CGI121 – EKC/KEOPS complex subunit CGI121 in Saccharomyces cerevisiae

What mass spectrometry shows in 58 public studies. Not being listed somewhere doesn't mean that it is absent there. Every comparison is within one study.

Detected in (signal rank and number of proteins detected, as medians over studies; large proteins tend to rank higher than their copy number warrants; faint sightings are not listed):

  colonies  rank 1200 of 2500 (1 study)
  cultured cells  rank 1700 of 3500 (55 studies, middle half 1300 to 1900)

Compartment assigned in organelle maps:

  nucleus  yeast cells

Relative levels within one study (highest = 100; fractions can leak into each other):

  fractions of cultured cells: cytosol 100, 3,000 g pellet 34, 1,000 g pellet 30, 24,000 g pellet 23, down to 78,000 g pellet 13

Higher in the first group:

  nitrogen limitation (C/N 30) vs carbon limitation, in Saccharomyces cerevisiae chemostat cultures at dilution rate 0.2 per hour: 1.4-fold (n=2)
  nitrogen limitation (C/N 50) vs carbon limitation, in Saccharomyces cerevisiae chemostat cultures at dilution rate 0.2 per hour: 1.6-fold (n=2)
  nitrogen limitation (C/N 115) vs carbon limitation, in Saccharomyces cerevisiae chemostat cultures at dilution rate 0.2 per hour: 1.6-fold (n=2)
  37 °C for 60 min vs 25 °C, Hsf1-depleted Msn2/4-deleted cells, in Saccharomyces cerevisiae cells: 1.5-fold (n=3)
  Hsf1 depletion with Msn2/Msn4 deletion vs wild type, at 37 °C for 60 min, in Saccharomyces cerevisiae cells: 2-fold (n=3)
  PAN3 deletion vs wild type, in Saccharomyces cerevisiae cells: 2.2-fold (n=4)